Stk16 (Serine/threonine-protein kinase 16) in Mus musculus [O88697]

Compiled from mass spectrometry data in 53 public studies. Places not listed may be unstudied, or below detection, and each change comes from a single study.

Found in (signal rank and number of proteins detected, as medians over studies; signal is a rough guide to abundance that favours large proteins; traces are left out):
- pericytes [rank 2300 of 5000 (1 study)]
- Hoxb8-derived neutrophils [rank 2500 of 3900 (1 study)]
- activated CD4+ T cells [rank 3000 of 4800 (1 study)]
- stomach [rank 4100 of 8000 (2 studies, 3300 to 4900)]
- hematopoietic progenitor cells [rank 3800 of 6600 (1 study)]
- pancreatic islets [rank 4500 of 8500 (2 studies, 3800 to 5100)]
- hepatoma cells [rank 4500 of 8600 (1 study)]
- bone marrow inflammatory monocytes [rank 4100 of 6700 (1 study)]
- liver [rank 4100 of 6400 (20 studies, middle half 3000 to 4800)]
- pancreas [rank 4400 of 7400 (2 studies, 4200 to 4700)]
- embryonic stem cells [rank 4400 of 7200 (1 study)]
- cortex [rank 4400 of 6700 (1 study)]
- hypothalamus [rank 4200 of 6000 (1 study)]
- IMG microglial cells [rank 5000 of 8100 (1 study)]
- hippocampus [rank 4600 of 6800 (1 study)]
- ML-1 cells [rank 4700 of 7100 (1 study)]
- hippocampal neurons [rank 5100 of 8000 (1 study)]
- brain [rank 5100 of 7800 (3 studies, 3900 to 5900)]
- spinal cord stem cell cultures [rank 5200 of 7700 (1 study)]
- embryo head [rank 5100 of 7400 (1 study)]
- testis [rank 5600 of 8900 (2 studies, 4100 to 7100)]
- thoracic aorta [rank 5400 of 7900 (1 study)]
- subcutaneous adipose tissue [rank 5700 of 8700 (1 study)]
- brown adipose tissue [rank 5500 of 7900 (1 study)]
- visceral adipose tissue [rank 5800 of 8700 (1 study)]
- glomeruli [rank 6500 of 9700 (1 study)]

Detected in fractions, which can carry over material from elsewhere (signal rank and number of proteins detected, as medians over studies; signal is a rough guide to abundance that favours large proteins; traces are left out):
- brain endothelial cells, extracellular vesicles [rank 1000 of 4900 (1 study)]
- brain microvessels, microvascular fragments [rank 2500 of 9100 (1 study)]

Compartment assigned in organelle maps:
- plasma membrane (UniProt gives cytoplasm and perinuclear region) [E14TG2a cells]

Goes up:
- day 4 neutrophils vs day 0 progenitors, control cells, in neutrophils differentiated from mouse Hoxb8 cells for 4 days vs mouse Hoxb8 cell-derived progenitors, before differentiation: 2.2x (n=3)
- p62 T352A knock-in vs p62 wild type, both with hepatocyte Atg7 knockout, in cytoplasmic fraction of livers from 3-month-old C57BL/6 mice: 3x
- early pachytene vs zygotene spermatocytes, in sorted male germ cells from mouse testis: 1.7x (n=3)

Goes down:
- CYLD-deficient vs wild-type, day 3 of reprogramming, in mouse embryonic fibroblasts and early iPSC colonies during reprogramming with Yamanaka factors: 1.5x (n=3)
- hepatocyte-specific Atg7 knockout vs control, in cytoplasmic fraction of livers from 3-month-old C57BL/6 mice: 1.8x
- 4 weeks vs 1 week of age, in spleen of C57BL/6J mice: 1.7x (n=10)

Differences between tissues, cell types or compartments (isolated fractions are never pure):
- MoVes vs small EVs, in extracellular vesicles from mouse 4T1 breast cancer cells: 1.9x lower (n=3)
- liver vs brain, in Mus musculus: 2x higher (n=2)
- lung vs liver, ZT7, in Mus musculus nuclear extract: 2.1x lower (n=3)
- lung vs liver, ZT10, in Mus musculus nuclear extract: 2x lower (n=3)